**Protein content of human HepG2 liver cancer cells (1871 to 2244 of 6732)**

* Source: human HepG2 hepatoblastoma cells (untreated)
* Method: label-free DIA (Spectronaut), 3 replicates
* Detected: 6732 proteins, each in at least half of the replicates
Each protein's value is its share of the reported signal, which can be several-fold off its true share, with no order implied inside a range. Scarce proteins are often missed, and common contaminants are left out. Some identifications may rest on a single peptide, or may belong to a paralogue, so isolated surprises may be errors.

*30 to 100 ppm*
gene_name	name
AARS2	Alanine--tRNA ligase, mitochondrial
AASS	Alpha-aminoadipic semialdehyde synthase, mitochondrial
AATF	Protein AATF
ABCB7	Iron-sulfur clusters transporter ABCB7, mitochondrial
ABCC1	Multidrug resistance-associated protein 1
ABCD1	ATP-binding cassette sub-family D member 1
ABHD12	Lysophosphatidylserine lipase ABHD12
ACSL1	Long-chain-fatty-acid--CoA ligase 1
ACSL6	Long-chain-fatty-acid--CoA ligase 6
ACTL6A	Actin-like protein 6A
ACTR2	Actin-related protein 2
ADD3	Gamma-adducin
AFDN	Afadin
AGPAT1	1-acyl-sn-glycerol-3-phosphate acyltransferase alpha
AGPAT5	1-acyl-sn-glycerol-3-phosphate acyltransferase epsilon
AGTPBP1	Cytosolic carboxypeptidase 1
AIP	AH receptor-interacting protein
AKAP1	A-kinase anchor protein 1, mitochondrial
AKAP8L	A-kinase anchor protein 8-like
ALG1	Chitobiosyldiphosphodolichol beta-mannosyltransferase
ALG5	Dolichyl-phosphate beta-glucosyltransferase
AMT	Aminomethyltransferase, mitochondrial
ANK3	Ankyrin-3
AP2A2	AP-2 complex subunit alpha-2
AP3B1	AP-3 complex subunit beta-1
APOL2	Apolipoprotein L2
ARAP1	Arf-GAP with Rho-GAP domain, ANK repeat and PH domain-containing protein 1
ARF5	ADP-ribosylation factor 5
ARHGAP1	Rho GTPase-activating protein 1
ARL2	ADP-ribosylation factor-like protein 2
ARL8B	ADP-ribosylation factor-like protein 8B
ARSB	Arylsulfatase B
ASH1L	Histone-lysine N-methyltransferase ASH1L
ASNS	Asparagine synthetase [glutamine-hydrolyzing]
ATAD2	ATPase family AAA domain-containing protein 2
ATAD3B	ATPase family AAA domain-containing protein 3B
ATP1A3	Sodium/potassium-transporting ATPase subunit alpha-3
ATP6V0A1	V-type proton ATPase 116 kDa subunit a 1
ATP6V0D1	V-type proton ATPase subunit d 1
ATP6V1B2	V-type proton ATPase subunit B, brain isoform
ATPAF1	ATP synthase mitochondrial F1 complex assembly factor 1
ATXN10	Ataxin-10
ATXN2L	Ataxin-2-like protein
BANF1	Barrier-to-autointegration factor
BCKDHA	2-oxoisovalerate dehydrogenase subunit alpha, mitochondrial
BCS1L	Mitochondrial chaperone BCS1
BLVRB	Flavin reductase (NADPH)
BPIFB2	BPI fold-containing family B member 2
BRI3BP	BRI3-binding protein
BUD31	Protein BUD31 homolog
BYSL	Bystin
C4BPA	C4b-binding protein alpha chain
CA9	Carbonic anhydrase 9
CAB39	Calcium-binding protein 39
CBX5	Chromobox protein homolog 5
CCDC134	Coiled-coil domain-containing protein 134
CCDC6	Coiled-coil domain-containing protein 6
CDK6	Cyclin-dependent kinase 6
CDK9	Cyclin-dependent kinase 9
CES2	Cocaine esterase
CHD1L	Chromodomain-helicase-DNA-binding protein 1-like
CLINT1	Clathrin interactor 1
CLPB	Mitochondrial disaggregase
CLPP	ATP-dependent Clp protease proteolytic subunit, mitochondrial
CLPTM1L	Lipid scramblase CLPTM1L
CLTA	Clathrin light chain A
CLUH	Clustered mitochondria protein homolog
CLYBL	Citramalyl-CoA lyase, mitochondrial
COA3	Cytochrome c oxidase assembly factor 3 homolog, mitochondrial
COBLL1	Cordon-bleu protein-like 1
COPG2	Coatomer subunit gamma-2
COX5A	Cytochrome c oxidase subunit 5A, mitochondrial
CP	Ceruloplasmin
CPE	Carboxypeptidase E
CPNE2	Copine-2
CPNE3	Copine-3
CPSF3	Cleavage and polyadenylation specificity factor subunit 3
CPSF4	Cleavage and polyadenylation specificity factor subunit 4
CPT2	Carnitine O-palmitoyltransferase 2, mitochondrial
CRIP2	Cysteine-rich protein 2
CTR9	RNA polymerase-associated protein CTR9 homolog
CUTC	Copper homeostasis protein cutC homolog
D2HGDH	D-2-hydroxyglutarate dehydrogenase, mitochondrial
DCPS	m7GpppX diphosphatase
DDAH2	Putative hydrolase DDAH2
DDRGK1	DDRGK domain-containing protein 1
DDX41	Probable ATP-dependent RNA helicase DDX41
DDX50	ATP-dependent RNA helicase DDX50
DECR2	Peroxisomal 2,4-dienoyl-CoA reductase [(3E)-enoyl-CoA-producing]
DGAT1	Diacylglycerol O-acyltransferase 1
DNAAF5	Dynein axonemal assembly factor 5
DNAJA1	DnaJ homolog subfamily A member 1
DNAJC10	DnaJ homolog subfamily C member 10
DNAJC5	DnaJ homolog subfamily C member 5
DNAJC8	DnaJ homolog subfamily C member 8
DPF2	Zinc finger protein ubi-d4
DTD1	D-aminoacyl-tRNA deacylase 1
DYNC1LI2	Cytoplasmic dynein 1 light intermediate chain 2
EIF4E2	Eukaryotic translation initiation factor 4E type 2
EIF4EBP1	Eukaryotic translation initiation factor 4E-binding protein 1
EIF4H	Eukaryotic translation initiation factor 4H
ELMOD2	ELMO domain-containing protein 2
EMC2	ER membrane protein complex subunit 2
EPB41	Protein 4.1
ERLEC1	Endoplasmic reticulum lectin 1
ESF1	ESF1 homolog
ESYT2	Extended synaptotagmin-2
EXOSC1	Exosome complex component CSL4
EXOSC5	Exosome complex component RRP46
EXOSC7	Exosome complex component RRP42
FAHD2A	Oxaloacetate tautomerase FAHD2A, mitochondrial
FAM169A	Soluble lamin-associated protein of 75 kDa
FAM3C	Protein FAM3C
FIS1	Mitochondrial fission 1 protein
FKBP9	Peptidyl-prolyl cis-trans isomerase FKBP9
FLOT1	Flotillin-1
FN3K	Fructosamine-3-kinase
FTCD	Formimidoyltransferase-cyclodeaminase
GDI1	Rab GDP dissociation inhibitor alpha
GIPC2	PDZ domain-containing protein GIPC2
GLYR1	Cytokine-like nuclear factor N-PAC
GMPPB	Mannose-1-phosphate guanylyltransferase catalytic subunit beta
GNA11	Guanine nucleotide-binding protein subunit alpha-11
GNG4	Guanine nucleotide-binding protein G(I)/G(S)/G(O) subunit gamma-4
GNL1	Guanine nucleotide-binding protein-like 1
GNPNAT1	Glucosamine 6-phosphate N-acetyltransferase
GNS	N-acetylglucosamine-6-sulfatase
GOLGB1	Golgin subfamily B member 1
GOLPH3	Golgi phosphoprotein 3
GRPEL1	GrpE protein homolog 1, mitochondrial
GSTM3	Glutathione S-transferase Mu 3
GYG1	Glycogenin-1
H1-0	Histone H1.0
H6PD	GDH/6PGL endoplasmic bifunctional protein
HAGH	Hydroxyacylglutathione hydrolase, mitochondrial
HDAC2	Histone deacetylase 2
HIGD2A	HIG1 domain family member 2A, mitochondrial
HINT1	Adenosine 5'-monophosphoramidase HINT1
HINT2	Adenosine 5'-monophosphoramidase HINT2
HKDC1	Hexokinase HKDC1
HNRNPLL	Heterogeneous nuclear ribonucleoprotein L-like
HUWE1	E3 ubiquitin-protein ligase HUWE1
ISOC1	Isochorismatase domain-containing protein 1
ITGA6	Integrin alpha-6
ITGAV	Integrin alpha-V
ITPA	Inosine triphosphate pyrophosphatase
ITPR2	Inositol 1,4,5-trisphosphate-gated calcium channel ITPR2
KIF2C	Kinesin-like protein KIF2C
KRTCAP2	Dolichyl-diphosphooligosaccharide--protein glycosyltransferase subunit KCP2
KYNU	Kynureninase
LCLAT1	Lysocardiolipin acyltransferase 1
LIMA1	LIM domain and actin-binding protein 1
LLPH	Protein LLP homolog
LPCAT1	Lysophosphatidylcholine acyltransferase 1
LSM5	U6 snRNA-associated Sm-like protein LSm5
LSM8	U6 snRNA-associated Sm-like protein LSm8
LUC7L3	Luc7-like protein 3
MAP2K3	Dual specificity mitogen-activated protein kinase kinase 3
MAP7D2	MAP7 domain-containing protein 2
MAPK15	Mitogen-activated protein kinase 15
MARCKSL1	MARCKS-related protein
MAT2B	Methionine adenosyltransferase 2 subunit beta
MAVS	Mitochondrial antiviral-signaling protein
MBNL2	Muscleblind-like protein 2
MCAT	Malonyl-CoA-acyl carrier protein transacylase, mitochondrial
MCCC1	Methylcrotonoyl-CoA carboxylase subunit alpha, mitochondrial
ME2	NAD-dependent malic enzyme, mitochondrial
MED24	Mediator of RNA polymerase II transcription subunit 24
METAP1	Methionine aminopeptidase 1
MIA3	Transport and Golgi organization protein 1 homolog
MMS19	MMS19 nucleotide excision repair protein homolog
MMUT	Methylmalonyl-CoA mutase, mitochondrial
MRE11	Double-strand break repair protein MRE11
MRPL10	Large ribosomal subunit protein uL10m
MRPL11	Large ribosomal subunit protein uL11m
MRPL2	Large ribosomal subunit protein uL2m
MRPL23	Large ribosomal subunit protein uL23m
MRPL24	Large ribosomal subunit protein uL24m
MRPL41	Large ribosomal subunit protein mL41
MRPS15	Small ribosomal subunit protein uS15m
MRPS16	Small ribosomal subunit protein bS16m
MRPS17	Small ribosomal subunit protein uS17m
MRPS18A	Large ribosomal subunit protein mL66
MRPS34	Small ribosomal subunit protein mS34
MRPS35	Small ribosomal subunit protein mS35
MRPS5	Small ribosomal subunit protein uS5m
MRPS9	Small ribosomal subunit protein uS9m
MRTFA	Myocardin-related transcription factor A
MTX1	Metaxin-1
MYO18A	Unconventional myosin-XVIIIa
NACC1	Nucleus accumbens-associated protein 1
NCBP3	Nuclear cap-binding protein subunit 3
NDRG2	Protein NDRG2
NDUFAF2	NADH dehydrogenase [ubiquinone] 1 alpha subcomplex assembly factor 2
NDUFAF7	Protein arginine methyltransferase NDUFAF7, mitochondrial
NECTIN2	Nectin-2
NEU1	Sialidase-1
NFYB	Nuclear transcription factor Y subunit beta
NGDN	Neuroguidin
NID1	Nidogen-1
NIFK	MKI67 FHA domain-interacting nucleolar phosphoprotein
NOL10	Nucleolar protein 10
NOP16	Nucleolar protein 16
NPC1	NPC intracellular cholesterol transporter 1
NUBPL	Iron-sulfur cluster transfer protein NUBPL
NUDT8	Mitochondrial coenzyme A diphosphatase NUDT8
NUP153	Nuclear pore complex protein Nup153
NUP188	Nucleoporin NUP188
NUP35	Nucleoporin NUP35
NUP37	Nucleoporin Nup37
NUP85	Nuclear pore complex protein Nup85
ORMDL3	ORM1-like protein 3
OXSR1	Serine/threonine-protein kinase OSR1
PACSIN1	Protein kinase C and casein kinase substrate in neurons protein 1
PAH	Phenylalanine-4-hydroxylase
PAK1	Serine/threonine-protein kinase PAK 1
PALS2	Protein PALS2
PAWR	PRKC apoptosis WT1 regulator protein
PCYT1A	Choline-phosphate cytidylyltransferase A
PDAP1	28 kDa heat- and acid-stable phosphoprotein
PDCD11	Protein RRP5 homolog
PDCD6	Programmed cell death protein 6
PDHX	Pyruvate dehydrogenase protein X component, mitochondrial
PDK1	[Pyruvate dehydrogenase (acetyl-transferring)] kinase isozyme 1, mitochondrial
PDS5A	Sister chromatid cohesion protein PDS5 homolog A
PDS5B	Sister chromatid cohesion protein PDS5 homolog B
PDXP	Chronophin
PEPD	Xaa-Pro dipeptidase
PFN2	Profilin-2
PGM2	Phosphopentomutase
PHKA2	Phosphorylase b kinase regulatory subunit alpha, liver isoform
PIGS	GPI-anchor transamidase component PIGS
PIP4P1	Type 1 phosphatidylinositol 4,5-bisphosphate 4-phosphatase
PIPOX	Peroxisomal sarcosine oxidase
PITPNB	Phosphatidylinositol transfer protein beta isoform
PKP2	Plakophilin-2
PLLP	Plasmolipin
PLPBP	Pyridoxal phosphate homeostasis protein
PNKP	Bifunctional polynucleotide phosphatase/kinase
PPIL3	Peptidyl-prolyl cis-trans isomerase-like 3
PPM1B	Protein phosphatase 1B
PPME1	Protein phosphatase methylesterase 1
PPP1R7	Protein phosphatase 1 regulatory subunit 7
PQBP1	Polyglutamine-binding protein 1
PRCP	Lysosomal Pro-X carboxypeptidase
PRKRA	Interferon-inducible double-stranded RNA-dependent protein kinase activator A
PRMT1	Protein arginine N-methyltransferase 1
PRPF3	U4/U6 small nuclear ribonucleoprotein Prp3
PRPF4	U4/U6 small nuclear ribonucleoprotein Prp4
PRRC2A	Protein PRRC2A
PRRC2C	Protein PRRC2C
PSMB8	Proteasome subunit beta type-8
PSME3	Proteasome activator complex subunit 3
PSMF1	Proteasome inhibitor PI31 subunit
PTBP3	Polypyrimidine tract-binding protein 3
PTCD3	Small ribosomal subunit protein mS39
PTPN11	Tyrosine-protein phosphatase non-receptor type 11
QPCTL	Glutaminyl-peptide cyclotransferase-like protein
QTRT1	Queuine tRNA-ribosyltransferase catalytic subunit 1
RAB18	Ras-related protein Rab-18
RAB35	Ras-related protein Rab-35
RAD23A	UV excision repair protein RAD23 homolog A
RAP2A	Ras-related protein Rap-2a
RBBP7	Histone-binding protein RBBP7
RBM4	RNA-binding protein 4
RBMS1	RNA-binding motif, single-stranded-interacting protein 1
RCOR1	REST corepressor 1
RDH11	Retinol dehydrogenase 11
RETREG3	Reticulophagy regulator 3
RETSAT	All-trans-retinol 13,14-reductase
RFC5	Replication factor C subunit 5
RFT1	Man(5)GlcNAc(2)-PP-dolichol translocation protein RFT1
RNMT	mRNA cap guanine-N(7) methyltransferase
RPL3	Large ribosomal subunit protein uL3
RPL39/RPL39P5	Large ribosomal subunit protein eL39
RPL8	Large ribosomal subunit protein uL2
RPP30	Ribonuclease P protein subunit p30
RRAS	Ras-related protein R-Ras
RRP1	Ribosomal RNA processing protein 1 homolog A
RRP15	RRP15-like protein
RRP1B	Ribosomal RNA processing protein 1 homolog B
RTF1	RNA polymerase-associated protein RTF1 homolog
RTN3	Reticulon-3
SAMHD1	Deoxynucleoside triphosphate triphosphohydrolase SAMHD1
SAP30BP	SAP30-binding protein
SART1	U4/U6.U5 tri-snRNP-associated protein 1
SCAMP1	Secretory carrier-associated membrane protein 1
SCARB2	Lysosome membrane protein 2
SDF2L1	Stromal cell-derived factor 2-like protein 1
SEC11C	Signal peptidase complex catalytic subunit SEC11C
SEC24A	Protein transport protein Sec24A
SEH1L	Nucleoporin SEH1
SEMA4C	Semaphorin-4C
SEPHS1	Selenide, water dikinase 1
SEPTIN10	Septin-10
SEPTIN11	Septin-11
SERPINA3	Alpha-1-antichymotrypsin
SF3A2	Splicing factor 3A subunit 2
SHTN1	Shootin-1
SKIC8	Superkiller complex protein 8
SLC19A3	Thiamine transporter 2
SLC31A1	High affinity copper uptake protein 1
SLC6A11	Sodium- and chloride-dependent GABA transporter 3
SMAP2	Stromal membrane-associated protein 2
SMARCA1	SWI/SNF-related matrix-associated actin-dependent regulator of chromatin subfamily A member 1
SMARCA5	SWI/SNF-related matrix-associated actin-dependent regulator of chromatin subfamily A member 5
SMARCB1	SWI/SNF-related matrix-associated actin-dependent regulator of chromatin subfamily B member 1
SMIM20	Small integral membrane protein 20
SMN1	Survival motor neuron protein
SMNDC1	Survival of motor neuron-related-splicing factor 30
SNRPGP15/SNRPG	Putative small nuclear ribonucleoprotein G-like protein 15
SNX5	Sorting nexin-5
SNX9	Sorting nexin-9
SORD	Sorbitol dehydrogenase
SPATA20	Spermatogenesis-associated protein 20
SPTBN4	Spectrin beta chain, non-erythrocytic 4
SPTLC1	Serine palmitoyltransferase 1
SRP19	Signal recognition particle 19 kDa protein
SRP68	Signal recognition particle subunit SRP68
ST6GAL1	Beta-galactoside alpha-2,6-sialyltransferase 1
STARD10	START domain-containing protein 10
STAT1	Signal transducer and activator of transcription 1-alpha/beta
STK4	Serine/threonine-protein kinase 4
STX12	Syntaxin-12
STX4	Syntaxin-4
SUMF2	Inactive C-alpha-formylglycine-generating enzyme 2
SYNJ2BP	Synaptojanin-2-binding protein
TAF15	TATA-binding protein-associated factor 2N
TAPBP	Tapasin
TBC1D4	TBC1 domain family member 4
TBL3	Transducin beta-like protein 3
THOC5	THO complex subunit 5
THOC6	THO complex subunit 6
THUMPD1	THUMP domain-containing protein 1
TIMM22	Mitochondrial import inner membrane translocase subunit Tim22
TIMM23	Mitochondrial import inner membrane translocase subunit Tim23
TJP1	Tight junction protein 1
TMEM109	Voltage-gated monoatomic cation channel TMEM109
TMEM120A	Transmembrane protein 120A
TMEM177	Transmembrane protein 177
TMEM245	Transmembrane protein 245
TMEM41A	Transmembrane protein 41A
TMEM50A	Transmembrane protein 50A
TMEM70	Transmembrane protein 70, mitochondrial
TMOD3	Tropomodulin-3
TMTC3	Protein O-mannosyl-transferase TMTC3
TMX4	Thioredoxin-related transmembrane protein 4
TNPO2	Transportin-2
TPP2	Tripeptidyl-peptidase 2
TPX2	Targeting protein for Xklp2
TRIM25	E3 ubiquitin/ISG15 ligase TRIM25
TRIO	Triple functional domain protein
TRIP10	Cdc42-interacting protein 4
TSSC4	U5 small nuclear ribonucleoprotein TSSC4
TWF1	Twinfilin-1
UBQLN1	Ubiquilin-1
UBXN7	UBX domain-containing protein 7
UNG	Uracil-DNA glycosylase
UPF2	Regulator of nonsense transcripts 2
UQCC1	Ubiquinol-cytochrome c reductase complex assembly factor 1
VKORC1L1	Vitamin K epoxide reductase complex subunit 1-like protein 1
VPS29	Vacuolar protein sorting-associated protein 29
VWA8	von Willebrand factor A domain-containing protein 8
WASF2	Actin-binding protein WASF2
WDFY1	WD repeat and FYVE domain-containing protein 1
WDR75	WD repeat-containing protein 75
XPO5	Exportin-5
XRCC1	DNA repair protein XRCC1
YIPF4	Protein YIPF4
YTHDC1	YTH domain-containing protein 1
ZC3H11A	Zinc finger CCCH domain-containing protein 11A
ZC3H15	Zinc finger CCCH domain-containing protein 15
ZFR	Zinc finger RNA-binding protein
ZYX	Zyxin